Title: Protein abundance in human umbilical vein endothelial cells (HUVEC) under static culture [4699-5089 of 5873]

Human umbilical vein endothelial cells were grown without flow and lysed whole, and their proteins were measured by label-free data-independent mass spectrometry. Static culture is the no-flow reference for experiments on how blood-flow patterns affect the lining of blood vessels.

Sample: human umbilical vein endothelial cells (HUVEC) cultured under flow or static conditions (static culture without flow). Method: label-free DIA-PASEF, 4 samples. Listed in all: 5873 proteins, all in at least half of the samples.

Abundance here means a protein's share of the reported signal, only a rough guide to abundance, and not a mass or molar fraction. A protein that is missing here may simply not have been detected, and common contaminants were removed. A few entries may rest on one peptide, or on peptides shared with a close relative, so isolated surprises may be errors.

ABCA3: 16 ppm; TMEM9B: 16 ppm; SHARPIN: 16 ppm; COPRS: 16 ppm; SCD5: 16 ppm; NDC80: 16 ppm; RNGTT: 16 ppm; LIMCH1: 16 ppm; ARB2A: 16 ppm; RERE: 16 ppm; FBXL18: 16 ppm; MAP4K2: 16 ppm; RBP1: 16 ppm; OGFOD3: 16 ppm; TRMU: 16 ppm; HSD17B2: 16 ppm; GDE1: 16 ppm.
JUN: 16 ppm; TMX2: 16 ppm; BNIP2: 16 ppm; NUDT16L1: 16 ppm; NOL9: 16 ppm; PUM2: 16 ppm; ABHD4: 16 ppm; CTSL: 16 ppm; MYBPC2: 16 ppm; BORCS5: 16 ppm; RNASEH2A: 16 ppm; POLR3E: 16 ppm; CTNNAL1: 16 ppm; MED23: 16 ppm; XRCC4: 16 ppm; TUSC2: 16 ppm; SLAIN2: 16 ppm.
NCDN: 16 ppm; APIP: 16 ppm; GIMAP6: 16 ppm; KXD1: 16 ppm; FRY: 16 ppm; BOK: 16 ppm; SDHD: 15 ppm; VPS37A: 15 ppm; CD82: 15 ppm; EXOSC1: 15 ppm; GNPTG: 15 ppm; RBM45: 15 ppm; PTPN2: 15 ppm; PTPRM: 15 ppm; GALNT6: 15 ppm; PHF2: 15 ppm; MAEA: 15 ppm.
NHSL3: 15 ppm; MRPL42: 15 ppm; GASK1B: 15 ppm; GGA3: 15 ppm; INPP5F: 15 ppm; STAT5A: 15 ppm; ZNF428: 15 ppm; BUD31: 15 ppm; TMEM47: 15 ppm; SHOC2: 15 ppm; CLCN3: 15 ppm; TMEM131: 15 ppm; FAHD1: 15 ppm; ENY2: 15 ppm; ALG10/ALG10B: 15 ppm; NPM3: 15 ppm; AGFG2: 15 ppm.
AAR2: 15 ppm; SNX8: 15 ppm; ZMYND8: 15 ppm; CAMLG: 15 ppm; MRPL57: 15 ppm; JUND: 15 ppm; RIOX2: 15 ppm; LARP1B: 15 ppm; PUDP: 15 ppm; STAT5B: 15 ppm; RAB2B: 15 ppm; HCCS: 15 ppm; CHN1: 15 ppm; GARRE1: 15 ppm; SLC30A5: 15 ppm; CWC22: 15 ppm; ZFP36L1: 15 ppm.
ELOVL1: 15 ppm; ANAPC4: 15 ppm; OXSM: 15 ppm; KLHL5: 15 ppm; CHRAC1: 15 ppm; INTS9: 15 ppm; DTX3L: 15 ppm; LIPG: 15 ppm; RNASEH2B: 15 ppm; ANKRD54: 15 ppm; SCAF1: 15 ppm; RGS3: 15 ppm; SDE2: 15 ppm; CASKIN2: 15 ppm; CDC26: 15 ppm; ANKMY2: 15 ppm; RDH13: 15 ppm.
COA4: 15 ppm; COMMD7: 15 ppm; VPS8: 15 ppm; RPP30: 15 ppm; CDK4: 15 ppm; AP3M2: 15 ppm; CDK7: 15 ppm; NVL: 15 ppm; CCPG1: 15 ppm; DVL3: 15 ppm; POLR3D: 15 ppm; PRPF38B: 15 ppm; MED30: 15 ppm; UBR1: 15 ppm; GABPB1: 15 ppm; LIG1: 15 ppm; AGPAT4: 15 ppm.
KIAA0319L: 15 ppm; SGSM2: 15 ppm; DHFR: 15 ppm; TAMALIN: 15 ppm; ACBD6: 15 ppm; FBN2: 15 ppm; TMEM259: 15 ppm; MLST8: 15 ppm; ARAP1: 15 ppm; GNB1L: 15 ppm; SLC2A6: 15 ppm; UBQLN2: 15 ppm; COBLL1: 15 ppm; LDLRAP1: 15 ppm; SFT2D3: 14 ppm; EDIL3: 14 ppm; FAM43A: 14 ppm.
ANLN: 14 ppm; RIOX1: 14 ppm; GINS4: 14 ppm; MOCS3: 14 ppm; NFATC4: 14 ppm; ST3GAL1: 14 ppm; ARG2: 14 ppm; NME7: 14 ppm; TERF2IP: 14 ppm; FOXK2: 14 ppm; RASSF2: 14 ppm; SOAT1: 14 ppm; COL3A1: 14 ppm; ZFYVE16: 14 ppm; ZMYND11: 14 ppm; IFNGR1: 14 ppm; RING1: 14 ppm.
ERAL1: 14 ppm; DHRS7B: 14 ppm; PEX3: 14 ppm; KIAA1191: 14 ppm; SLC35A2: 14 ppm; SUGP2: 14 ppm; PLVAP: 14 ppm; GSPT2: 14 ppm; OSBPL1A: 14 ppm; KDM1A: 14 ppm; TNRC6B: 14 ppm; RANGRF: 14 ppm; WASHC2A: 14 ppm; GFOD1: 14 ppm; NATD1: 14 ppm; NFATC2IP: 14 ppm; QRSL1: 14 ppm.
GSTT2/GSTT2B: 14 ppm; FPGS: 14 ppm; TIMMDC1: 14 ppm; PIK3R1: 14 ppm; SMYD5: 14 ppm; USP3: 14 ppm; GEMIN6: 14 ppm; TMEM63B: 14 ppm; SLC39A1: 14 ppm; RPS19BP1: 14 ppm; SPIN1: 14 ppm; METTL13: 14 ppm; BOD1L1: 14 ppm; GPSM1: 14 ppm; CADPS2/CADPS: 14 ppm; PDRG1: 14 ppm; SHKBP1: 14 ppm.
MVB12A: 14 ppm; TNPO3: 14 ppm; APH1A: 14 ppm; UBR3: 14 ppm; HPS6: 14 ppm; SLC30A9: 14 ppm; GATC: 14 ppm; C19orf25: 14 ppm; DOCK10: 14 ppm; CACTIN: 14 ppm; SMN1: 14 ppm; BCAS3: 14 ppm; NKAP: 14 ppm; TRIM26: 14 ppm; MED31: 14 ppm; FCHSD2: 14 ppm; TRIM65: 14 ppm.
EIF1AD: 14 ppm; SEPTIN5: 14 ppm; RIOK3: 14 ppm; ADIRF: 14 ppm; ZNG1F/ZNG1C/ZNG1E/…: 14 ppm; ARHGAP28: 14 ppm; PLAU: 14 ppm; IMUP: 14 ppm; IFIT5: 14 ppm; NDUFB6: 14 ppm; DLGAP5: 14 ppm; FYTTD1: 14 ppm; TBC1D8: 14 ppm; AVL9: 14 ppm; CAND2: 14 ppm; FYN: 13 ppm; ZFYVE21: 13 ppm.
MRPL55: 13 ppm; ARHGAP4: 13 ppm; DHRSX: 13 ppm; UBE2G1: 13 ppm; ZDHHC5: 13 ppm; RB1: 13 ppm; HAUS8: 13 ppm; GOLGA1: 13 ppm; ANKRD13A: 13 ppm; SFXN4: 13 ppm; VGLL4: 13 ppm; MAP3K20: 13 ppm; RALGAPA2: 13 ppm; HSD17B7: 13 ppm; KCTD15: 13 ppm; WDR13: 13 ppm; LRATD2: 13 ppm.
MROH1: 13 ppm; PHKG2: 13 ppm; APLF: 13 ppm; DNAJC21: 13 ppm; POLG: 13 ppm; SLC35A3: 13 ppm; GTF2E2: 13 ppm; ROBO4: 13 ppm; BTAF1: 13 ppm; RBM7: 13 ppm; FSD1: 13 ppm; CAPN5: 13 ppm; PTP4A2/PTP4A1: 13 ppm; ITFG1: 13 ppm; SRPK2: 13 ppm; WAPL: 13 ppm; USP19: 13 ppm.
GMPR: 13 ppm; ABHD5: 13 ppm; KCT2: 13 ppm; PIGG: 13 ppm; ZWILCH: 13 ppm; POLD2: 13 ppm; GTF2H2/GTF2H2C: 13 ppm; FIBP: 13 ppm; HIF1AN: 13 ppm; SRCAP: 13 ppm; SMYD3: 13 ppm; TRRAP: 13 ppm; IQSEC1: 13 ppm; DAAM1: 13 ppm; PIP4P1: 13 ppm; FBXL20: 13 ppm; FES: 13 ppm.
SYNJ1: 13 ppm; TARBP2: 13 ppm; TMEM63A: 13 ppm; MIF4GD: 13 ppm; TDP1: 13 ppm; CAP2: 13 ppm; MAPK7: 13 ppm; KRTCAP2: 13 ppm; SPC24: 13 ppm; EYA3: 13 ppm; ITPKC: 13 ppm; APBB1: 13 ppm; LRRC1: 13 ppm; BAG4: 13 ppm; ZC3H4: 13 ppm; WASHC3: 13 ppm; DNAJB2: 13 ppm.
EEF1A2: 13 ppm; C1orf50: 13 ppm; MMP24OS: 13 ppm; ANGPTL2: 13 ppm; RNF114: 13 ppm; NOL7: 13 ppm; MCM3AP: 13 ppm; LMBR1L/LMBR1: 13 ppm; PLEKHG2: 13 ppm; NAA16: 13 ppm; NHSL2: 13 ppm; DYNLL1: 13 ppm; AKTIP: 13 ppm; HMBS: 13 ppm; TBC1D10A: 13 ppm; DCAF13: 13 ppm; MAGED1: 13 ppm.
CARD6: 13 ppm; RHBDF2: 13 ppm; FRMD4A: 13 ppm; PLAUR: 13 ppm; H2AC20: 13 ppm; ARHGAP35: 13 ppm; DYM: 13 ppm; SLC66A2: 13 ppm; PBRM1: 13 ppm; TNIK: 13 ppm; POLRMT: 13 ppm; PATL1: 13 ppm; PGS1: 13 ppm; SRD5A3: 13 ppm; PNMA1: 12 ppm; TMEM132A: 12 ppm; DNAJB12: 12 ppm.
GJA5: 12 ppm; TCP11L1: 12 ppm; DAPK1: 12 ppm; NLRP1: 12 ppm; ORC3: 12 ppm; VANGL1: 12 ppm; ENPP4: 12 ppm; CSNK1E: 12 ppm; KANK1: 12 ppm; FMNL2: 12 ppm; ZCCHC10: 12 ppm; FBN1: 12 ppm; APOL3: 12 ppm; NCKIPSD: 12 ppm; UBE2L6: 12 ppm; BCAR3: 12 ppm; STX16: 12 ppm.
WDFY3: 12 ppm; PEAR1: 12 ppm; NSD3: 12 ppm; TMEM168: 12 ppm; TEP1: 12 ppm; LMBRD1: 12 ppm; ZBED1: 12 ppm; INTS10: 12 ppm; AKAP17A: 12 ppm; LYSMD2: 12 ppm; SCO2: 12 ppm; NHSL1: 12 ppm; TDRD7: 12 ppm; ABCD4: 12 ppm; OTULIN: 12 ppm; LTBP1: 12 ppm; TEX2: 12 ppm.
MIOS: 12 ppm; NADK: 12 ppm; RGS19: 12 ppm; GTF3C2: 12 ppm; UBR7: 12 ppm; ZFAND6: 12 ppm; NAXD: 12 ppm; CCDC88A: 12 ppm; VPS37C: 12 ppm; SEC11C: 12 ppm; BIRC6: 12 ppm; KNOP1: 12 ppm; VEPH1: 12 ppm; SUPT4H1: 12 ppm; TYMP: 12 ppm; CEP170B: 12 ppm; USHBP1: 12 ppm.
TCN2: 12 ppm; RAB24: 12 ppm; PPP1R2: 12 ppm; DKK3: 12 ppm; ADO: 12 ppm; FDFT1: 12 ppm; EPB41L5: 12 ppm; DNTTIP1: 12 ppm; MORC3: 12 ppm; TTC7A: 12 ppm; CROT: 12 ppm; ANKRD28: 12 ppm; ATF7: 12 ppm; TJAP1: 12 ppm; NFIA: 12 ppm; AHR: 12 ppm; UBL7: 12 ppm.